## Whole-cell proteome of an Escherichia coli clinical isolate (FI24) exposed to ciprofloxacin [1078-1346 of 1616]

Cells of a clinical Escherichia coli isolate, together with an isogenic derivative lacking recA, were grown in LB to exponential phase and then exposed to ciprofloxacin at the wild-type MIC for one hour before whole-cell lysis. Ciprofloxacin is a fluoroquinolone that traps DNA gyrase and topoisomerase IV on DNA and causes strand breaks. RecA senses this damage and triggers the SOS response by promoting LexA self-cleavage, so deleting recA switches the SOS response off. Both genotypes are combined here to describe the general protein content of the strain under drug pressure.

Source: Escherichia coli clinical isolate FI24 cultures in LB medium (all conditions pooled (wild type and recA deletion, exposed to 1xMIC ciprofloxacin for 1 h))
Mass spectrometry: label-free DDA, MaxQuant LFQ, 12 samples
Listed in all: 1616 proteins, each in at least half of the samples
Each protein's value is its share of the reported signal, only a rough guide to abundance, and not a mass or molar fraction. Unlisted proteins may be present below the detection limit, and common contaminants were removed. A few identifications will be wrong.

1078. Class B acid phosphatase (aphA): 70 ppm
1079. Cytochrome o ubiquinol oxidase subunit II (FAZ83_16740): 70 ppm
1080. GntR family transcriptional regulator (FAZ83_17725): 70 ppm
1081. Peptidoglycan D,D-transpeptidase FtsI (ftsI): 70 ppm
1082. L-cystine ABC transporter ATP-binding protein YecC (yecC): 70 ppm
1083. Magnesium/cobalt transporter CorA (corA): 69 ppm
1084. Serine-type D-Ala-D-Ala carboxypeptidase (dacB): 69 ppm
1085. 5/3-nucleotidase SurE (surE): 69 ppm
1086. 2-C-methyl-D-erythritol 2,4-cyclodiphosphate synthase (ispF): 69 ppm
1087. DUF2492 family protein (FAZ83_18415): 69 ppm
1088. Anaerobic C4-dicarboxylate transporter (FAZ83_09745): 69 ppm
1089. Carboxylating nicotinate-nucleotide diphosphorylase (nadC): 68 ppm
1090. Bifunctional aspartate kinase/homoserine dehydrogenase II (FAZ83_20520): 68 ppm
1091. Nickel import ATP-binding protein NikD (nikD): 68 ppm
1092. L-glyceraldehyde 3-phosphate reductase (FAZ83_03870): 68 ppm
1093. L-seryl-tRNA(Sec) selenium transferase (FAZ83_24255): 68 ppm
1094. Trk system potassium transporter TrkA (trkA): 68 ppm
1095. Chaperedoxin (cnoX): 67 ppm
1096. Glucose-1-phosphate adenylyltransferase (glgC): 67 ppm
1097. Pitrilysin (FAZ83_05415): 67 ppm
1098. 1,4-alpha-glucan branching enzyme (glgB): 67 ppm
1099. D-tyrosyl-tRNA(Tyr) deacylase (dtd): 67 ppm, seen in 11 of 12
1100. Protoheme IX biogenesis protein HemY (hemY): 67 ppm
1101. tRNA pseudouridine(65) synthase TruC (truC): 67 ppm
1102. Dihydroxyacetone kinase subunit DhaM (dhaM): 67 ppm
1103. Bifunctional nicotinamidase/pyrazinamidase (pncA): 67 ppm
1104. DNA replication protein DnaC (dnaC): 67 ppm
1105. DnaA inactivator Hda (hda): 67 ppm
1106. YggU family protein (FAZ83_06160): 67 ppm
1107. Recombination protein RecR (recR): 66 ppm
1108. tRNA (Guanosine(37)-N1)-methyltransferase TrmD (trmD): 66 ppm
1109. Phosphate signaling complex protein PhoU (phoU): 66 ppm
1110. Hydrolase (FAZ83_12460): 66 ppm
1111. Cell division protein YtfB (ytfB): 66 ppm
1112. Thioredoxin TrxC (trxC): 66 ppm
1113. Trp operon repressor (trpR): 65 ppm
1114. Outer membrane permeability protein SanA (sanA): 65 ppm, seen in 7 of 12
1115. DUF484 domain-containing protein (FAZ83_14370): 65 ppm
1116. Acid-sensing system DNA-binding response regulator EvgA (evgA): 65 ppm
1117. HTH-type transcriptional repressor FabR (fabR): 65 ppm
1118. 2,5-didehydrogluconate reductase DkgA (dkgA): 64 ppm
1119. ATP-dependent Clp protease adapter ClpS (clpS): 64 ppm
1120. Bifunctional chorismate mutase/prephenate dehydratase (pheA): 64 ppm
1121. Carbamoyl-phosphate synthase large subunit (carB): 64 ppm
1122. Iron ABC transporter ATP-binding protein FetA (fetA): 63 ppm
1123. Cardiolipin transport protein PbgA (pbgA): 63 ppm, seen in 11 of 12
1124. LexA regulated protein (FAZ83_23660): 63 ppm
1125. Thiol:disulfide interchange protein DsbG (dsbG): 63 ppm
1126. Galactarate dehydratase (garD): 63 ppm
1127. Dihydroorotase (pyrC): 63 ppm
1128. PhzF family isomerase (FAZ83_22905): 63 ppm
1129. Lipoate--protein ligase LplA (lplA): 63 ppm
1130. Nitrate reductase subunit beta (narH): 63 ppm, seen in 11 of 12
1131. Chemotaxis protein CheW (cheW): 62 ppm
1132. DNA gyrase inhibitor SbmC (sbmC): 62 ppm, seen in 7 of 12
1133. Hydrogenase nickel incorporation protein HypB (hypB): 62 ppm
1134. Phosphoribosylformylglycinamidine synthase (purL): 62 ppm
1135. Glutamate synthase large subunit (gltB): 62 ppm
1136. Glutathione peroxidase (FAZ83_02750): 62 ppm
1137. Penicillin-binding protein activator LpoB (lpoB): 62 ppm
1138. Ribosome-associated heat shock protein Hsp15 (hslR): 62 ppm
1139. Adenine-specific DNA-methyltransferase (FAZ83_11115): 62 ppm
1140. Rod shape-determining protein MreC (mreC): 61 ppm
1141. Iron-sulfur cluster assembly protein IscA (iscA): 60 ppm
1142. Two-component system response regulator RstA (rstA): 60 ppm
1143. Posphoenolpyruvate synthetase regulatory kinase/phosphorylase PpsR (ppsR): 60 ppm
1144. Type II toxin-antitoxin system toxin RatA (ratA): 60 ppm
1145. Lipoyl(Octanoyl) transferase LipB (lipB): 60 ppm
1146. Methionine ABC transporter ATP-binding protein MetN (metN): 60 ppm
1147. 23S rRNA (Guanine(745)-N(1))-methyltransferase (rlmA): 59 ppm
1148. 23S rRNA 5-hydroxycytidine C2501 synthase (rlhA): 59 ppm
1149. PTS mannitol transporter subunit IICBA (FAZ83_24275): 59 ppm
1150. Glucuronate isomerase (uxaC): 59 ppm
1151. Metal-dependent hydrolase (FAZ83_24130): 59 ppm
1152. Aerobic respiration two-component sensor histidine kinase ArcB (arcB): 59 ppm
1153. Muramoyltetrapeptide carboxypeptidase (ldcA): 59 ppm
1154. Aldo/keto reductase family oxidoreductase (FAZ83_03075): 58 ppm
1155. Peptide-methionine (S)-S-oxide reductase MsrA (msrA): 58 ppm
1156. Exodeoxyribonuclease I (sbcB): 58 ppm
1157. Ribonuclease HII (rnhB): 58 ppm
1158. Heat shock chaperone IbpB (ibpB): 58 ppm
1159. Voltage-gated potassium channel protein (FAZ83_20945): 58 ppm
1160. tRNA adenosine(34) deaminase TadA (tadA): 58 ppm
1161. 2-octaprenyl-3-methyl-6-methoxy-1,4-benzoquinol hydroxylase (ubiF): 58 ppm
1162. Fructose-1-phosphate/6-phosphogluconate phosphatase (yqaB): 58 ppm
1163. Phosphoribosylaminoimidazolesuccinocarboxamide synthase (purC): 58 ppm
1164. Sulfurtransferase TusA (tusA): 57 ppm
1165. Phosphate ABC transporter ATP-binding protein PstB (pstB): 57 ppm
1166. Re/Si-specific NAD(P)(+) transhydrogenase subunit alpha (pntA): 57 ppm
1167. Pyridoxine/pyridoxal/pyridoxamine kinase (pdxK): 57 ppm
1168. Glutamate/aspartate ABC transporter ATP binding protein GltL (gltL): 57 ppm, seen in 10 of 12
1169. 23S rRNA pseudouridine(2457) synthase RluE (rluE): 56 ppm
1170. YjbQ family protein (FAZ83_09345): 56 ppm
1171. Acyl-CoA thioester hydrolase YciA (yciA): 56 ppm, seen in 11 of 12
1172. tRNA cyclic N6-threonylcarbamoyladenosine(37) synthase TcdA (tcdA): 56 ppm
1173. D-alanyl-D-alanine-carboxypeptidase/endopeptidase AmpH (ampH): 56 ppm
1174. Nitrate reductase molybdenum cofactor assembly chaperone (narJ): 55 ppm, seen in 11 of 12
1175. Dephospho-CoA kinase (coaE): 55 ppm
1176. Protease HtpX (htpX): 55 ppm
1177. Heavy metal-binding domain-containing protein (FAZ83_15130): 55 ppm
1178. Anti-sigma-E factor RseA (rseA): 55 ppm, seen in 10 of 12
1179. Major outer membrane lipoprotein (FAZ83_02920): 55 ppm
1180. Anti-adapter protein IraP (iraP): 55 ppm
1181. 2-succinyl-5-enolpyruvyl-6-hydroxy-3-cyclohexene-1-carboxylic-acid synthase (menD): 55 ppm
1182. Ferredoxin--NADP(+) reductase (FAZ83_18695): 55 ppm
1183. Ferrochelatase (FAZ83_16955): 54 ppm
1184. Histidinol-phosphate transaminase (hisC): 54 ppm, seen in 11 of 12
1185. DUF488 domain-containing protein (FAZ83_02340): 54 ppm
1186. ravA: 54 ppm
1187. 2-dehydropantoate 2-reductase (panE): 54 ppm, seen in 10 of 12
1188. Thiamine ABC transporter substrate binding subunit (thiB): 54 ppm
1189. 2-C-methyl-D-erythritol 4-phosphate cytidylyltransferase (ispD): 54 ppm
1190. Transcriptional regulator NanR (nanR): 53 ppm
1191. Nicotinamide-nucleotide amidase (pncC): 53 ppm
1192. Sugar-phosphatase YbiV (ybiV): 53 ppm
1193. DUF1889 family protein (FAZ83_02240): 53 ppm
1194. 3-deoxy-7-phosphoheptulonate synthase AroH (aroH): 53 ppm
1195. Esterase (FAZ83_07495): 53 ppm
1196. Peptide ABC transporter substrate-binding protein SapA (sapA): 53 ppm
1197. 5-deoxynucleotidase (FAZ83_00855): 53 ppm
1198. TerC family protein (FAZ83_16610): 53 ppm, seen in 9 of 12
1199. Ribosome hibernation promoting factor (FAZ83_04835): 53 ppm, seen in 7 of 12
1200. Acetyltransferase YpeA (FAZ83_22580): 53 ppm
1201. UDP-N-acetylmuramate dehydrogenase (murB): 52 ppm
1202. U32 family peptidase (FAZ83_04605): 52 ppm
1203. Murein transglycosylase (sltY): 52 ppm
1204. Nif3-like dinuclear metal center hexameric protein (FAZ83_17625): 52 ppm
1205. ISC system 2Fe-2S type ferredoxin (fdx): 52 ppm
1206. Peptide ABC transporter ATP-binding protein SapF (sapF): 52 ppm
1207. Deoxyribonuclease I (endA): 52 ppm
1208. FadR family transcriptional regulator (FAZ83_13360): 52 ppm
1209. Cyclic pyranopterin monophosphate synthase MoaC (moaC): 52 ppm
1210. Bifunctional phosphoribosylaminoimidazolecarboxamide formyltransferase/IMP cyclohydrolase (purH): 51 ppm
1211. Cell division protein FtsN (ftsN): 51 ppm
1212. Phosphatidylglycerol--membrane-oligosaccharide glycerophosphotransferase (opgB): 51 ppm
1213. Bifunctional biotin--[acetyl-CoA-carboxylase] ligase/biotin operon repressor BirA (birA): 51 ppm
1214. Molybdopterin-synthase adenylyltransferase MoeB (moeB): 51 ppm
1215. DUF480 domain-containing protein (FAZ83_14885): 51 ppm
1216. BlaEC family class C beta-lactamase (blaEC): 51 ppm
1217. Malate/lactate/ureidoglycolate dehydrogenase (FAZ83_22490): 51 ppm
1218. MmcQ/YjbR family DNA-binding protein (FAZ83_10315): 50 ppm
1219. Curved DNA-binding protein (cbpA): 50 ppm
1220. Glutathione-dependent disulfide-bond oxidoreductase (yghU): 50 ppm
1221. Dihydroxy-acid dehydratase (ilvD): 50 ppm
1222. Zn(II)/Cd(II)/Pb(II) translocating P-type ATPase ZntA (zntA): 50 ppm
1223. Tryptophan synthase alpha chain (trpA): 49 ppm
1224. Erythrose-4-phosphate dehydrogenase (FAZ83_06045): 49 ppm
1225. Bifunctional [glutamate--ammonia ligase]-adenylyl-L-tyrosine phosphorylase/[glutamate--ammonia-ligase]adenylyltransferase (glnE): 49 ppm
1226. Oxidoreductase (FAZ83_03195): 49 ppm
1227. Zinc ribbon-containing protein (FAZ83_09985): 49 ppm
1228. Penicillin-insensitive murein endopeptidase (mepA): 49 ppm
1229. L,D-transpeptidase (ldtD): 49 ppm
1230. Ribonuclease T (rnt): 49 ppm
1231. O-acetyl-ADP-ribose deacetylase (FAZ83_14780): 48 ppm, seen in 9 of 12
1232. Bis(5-nucleosyl)-tetraphosphatase, symmetrical (ECFI24_00048): 48 ppm
1233. IMPACT family protein (FAZ83_14565): 48 ppm, seen in 8 of 12
1234. Tellurite resistance methyltransferase TehB (tehB): 48 ppm
1235. Lytic murein transglycosylase B (mltB): 48 ppm
1236. N-acetylmannosamine-6-phosphate 2-epimerase (FAZ83_04905): 48 ppm
1237. Hydroxyacylglutathione hydrolase GloC (gloC): 48 ppm
1238. Ubiquinone biosynthesis regulatory protein kinase UbiB (ubiB): 48 ppm
1239. Cell division protein ZapE (FAZ83_04955): 48 ppm
1240. Serine protease inhibitor ecotin (eco): 47 ppm, seen in 9 of 12
1241. Fructokinase (FAZ83_09120): 47 ppm
1242. D-3-phosphoglycerate dehydrogenase (FAZ83_05975): 47 ppm
1243. DUF465 domain-containing protein (FAZ83_17910): 47 ppm
1244. Alpha-amylase (malS): 47 ppm
1245. Murein hydrolase activator EnvC (envC): 47 ppm
1246. Aminodeoxychorismate synthase component 1 (pabB): 47 ppm
1247. Sulfurtransferase TusE (tusE): 47 ppm
1248. Glycine cleavage system transcriptional repressor (FAZ83_07525): 47 ppm
1249. Tellurite resistance TerB family protein (FAZ83_02055): 47 ppm
1250. N-acetylneuraminate lyase (nanA): 47 ppm
1251. RNA polymerase sigma factor RpoS (rpoS): 46 ppm
1252. Single-stranded-DNA-specific exonuclease RecJ (recJ): 46 ppm
1253. Two-component response regulator DpiA (dpiA): 46 ppm
1254. Metalloprotease LoiP (FAZ83_06085): 46 ppm, seen in 11 of 12
1255. Molybdenum cofactor guanylyltransferase MobA (mobA): 46 ppm
1256. Sulfurtransferase complex subunit TusB (tusB): 46 ppm
1257. M48 family metallopeptidase (FAZ83_04265): 46 ppm
1258. D-cysteine desulfhydrase (dcyD): 45 ppm
1259. UDP-4-amino-4-deoxy-L-arabinose aminotransferase (arnB): 45 ppm
1260. Membrane integrity-associated transporter subunit PqiC (pqiC): 45 ppm
1261. predicted DNA-binding transcriptional regulator (ECFI24_02371): 45 ppm, seen in 10 of 12
1262. Serine/threonine protein kinase (FAZ83_25515): 45 ppm
1263. Anaerobic ribonucleoside-triphosphate reductase-activating protein (nrdG): 45 ppm
1264. Homoserine kinase (thrB): 45 ppm
1265. DUF1190 family protein (FAZ83_04030): 45 ppm
1266. HTH-type transcriptional regulator UlaR (ulaR): 44 ppm
1267. DNA helicase IV (helD): 44 ppm
1268. Lipoprotein localization protein LolB (lolB): 44 ppm
1269. Transcriptional regulator (FAZ83_09730): 44 ppm
1270. Quinone-dependent L-lactate dehydrogenase (lldD): 44 ppm
1271. Fe-S cluster assembly transcriptional regulator IscR (iscR): 44 ppm, seen in 9 of 12
1272. EF-P beta-lysylation protein EpmB (epmB): 44 ppm
1273. Uroporphyrinogen-III C-methyltransferase (cobA): 44 ppm
1274. Divergent polysaccharide deacetylase family protein (FAZ83_23535): 44 ppm, seen in 11 of 12
1275. Gfo/Idh/MocA family oxidoreductase (FAZ83_14890): 43 ppm
1276. tRNA (Guanosine(18)-2-O)-methyltransferase TrmH (trmH): 43 ppm
1277. Fumarate hydratase FumD (fumD): 43 ppm, seen in 8 of 12
1278. Nickel import ATP-binding protein NikE (nikE): 43 ppm
1279. RNA polymerase factor sigma-54 (rpoN): 43 ppm
1280. Beta-barrel assembly-enhancing protease (FAZ83_07600): 43 ppm
1281. Ferrous iron transporter A (feoA): 43 ppm
1282. RNA polymerase sigma factor RpoE (rpoE): 42 ppm
1283. Fe-S cluster assembly ATPase SufC (sufC): 42 ppm
1284. Protein-L-isoaspartate O-methyltransferase (pcm): 42 ppm
1285. GntR family transcriptional regulator (FAZ83_13685): 42 ppm
1286. Nicotinate-nucleotide adenylyltransferase (nadD): 42 ppm
1287. Nucleoside triphosphate pyrophosphatase YhdE (yhdE): 42 ppm, seen in 11 of 12
1288. Mechanosensitive channel MscK (mscK): 42 ppm
1289. DNA polymerase III subunit psi (holD): 42 ppm, seen in 11 of 12
1290. DNA polymerase III subunit epsilon (dnaQ): 42 ppm
1291. Mechanosensitive ion channel (FAZ83_10325): 42 ppm
1292. Polyphosphate kinase 1 (ppk1): 42 ppm
1293. Sulfatase (FAZ83_14005): 42 ppm
1294. YbjN domain-containing protein (FAZ83_15210): 42 ppm
1295. NAD-dependent dihydropyrimidine dehydrogenase subunit PreA (preA): 42 ppm, seen in 10 of 12
1296. Bifunctional GTP diphosphokinase/guanosine-3,5-bis pyrophosphate 3-pyrophosphohydrolase (spoT): 42 ppm
1297. Rho-binding antiterminator (rof): 42 ppm
1298. L-fucose isomerase (fucI): 41 ppm
1299. lipopolysaccharide core biosynthesis (ECFI24_03263): 41 ppm
1300. Endonuclease SmrB (smrB): 41 ppm
1301. DUF386 domain-containing protein (FAZ83_04895): 41 ppm, seen in 11 of 12
1302. Trifunctional nicotinamide-nucleotide adenylyltransferase/ribosylnicotinamide kinase/transcriptional regulator NadR (FAZ83_13135): 41 ppm
1303. Two-component system response regulator BtsR (yehT): 41 ppm
1304. 5-amino-6-(5-phospho-D-ribitylamino)uracil phosphatase (ybjI): 40 ppm
1305. YcjX family protein (FAZ83_20255): 40 ppm
1306. Cellulase (bcsZ): 40 ppm
1307. SH3 domain-containing protein (FAZ83_04120): 40 ppm, seen in 11 of 12
1308. Sigma E protease regulator RseP (rseP): 40 ppm
1309. Alanine transaminase (FAZ83_00080): 40 ppm
1310. ATP-independent periplasmic protein-refolding chaperone (FAZ83_02580): 40 ppm
1311. DNA-binding transcriptional regulator CytR (cytR): 40 ppm, seen in 11 of 12
1312. HlyD family secretion protein (FAZ83_11355): 39 ppm
1313. Prophage integrase IntS (intS): 39 ppm
1314. 5-oxoprolinase subunit PxpC (pxpC): 39 ppm
1315. YciK family oxidoreductase (FAZ83_25490): 39 ppm
1316. DNA-binding transcriptional regulator NagC (nagC): 39 ppm
1317. Thymidine kinase (FAZ83_20890): 39 ppm
1318. Endonuclease VIII (FAZ83_17645): 39 ppm
1319. Nitrate reductase subunit alpha (FAZ83_24085): 39 ppm
1320. NAD(+) diphosphatase (nudC): 39 ppm
1321. Transcriptional regulator ArgR (argR): 39 ppm
1322. NADP-specific glutamate dehydrogenase (FAZ83_02490): 39 ppm
1323. Chorismate--pyruvate lyase (FAZ83_09260): 39 ppm
1324. ECA polysaccharide chain length modulation protein (wzzE): 39 ppm
1325. ATP-dependent RNA helicase HrpA (hrpA): 39 ppm
1326. Aconitate hydratase AcnA (acnA): 39 ppm
1327. UDP-D-galactose:(glucosyl)lipopolysaccharide-1,6-D-galactosyltransferase (ECFI24_03268): 39 ppm
1328. A/G-specific adenine glycosylase (mutY): 39 ppm
1329. Ribonuclease BN (rbn): 39 ppm
1330. Nitrogen regulation protein NR(I) (FAZ83_21855): 39 ppm
1331. 23S rRNA (Uracil(1939)-C(5))-methyltransferase RlmD (rlmD): 39 ppm, seen in 10 of 12
1332. Protease SohB (sohB): 38 ppm
1333. IclR family transcriptional regulator YiaJ (yiaJ): 38 ppm
1334. Cytochrome c biogenesis heme-transporting ATPase CcmA (ccmA): 38 ppm, seen in 10 of 12
1335. Glutaminase 2 (FAZ83_13795): 38 ppm
1336. SPFH/Band 7/PHB domain protein (FAZ83_19605): 38 ppm, seen in 10 of 12
1337. Ornithine decarboxylase (FAZ83_06220): 38 ppm
1338. Dimethylsulfoxide reductase subunit B (dmsB): 38 ppm
1339. 1-acylglycerol-3-phosphate O-acyltransferase (plsC): 38 ppm
1340. CoA pyrophosphatase (FAZ83_02225): 38 ppm
1341. DNA repair protein RadA (radA): 37 ppm
1342. Secretion protein HlyD (hlyD): 37 ppm
1343. 16S rRNA (Guanine(1516)-N(2))-methyltransferase RsmJ (rsmJ): 37 ppm
1344. Hydroxyacylglutathione hydrolase (gloB): 37 ppm
1345. ATP-dependent DNA helicase RecG (recG): 37 ppm
1346. predicted cellulose biosynthesis protein (ECFI24_03175): 37 ppm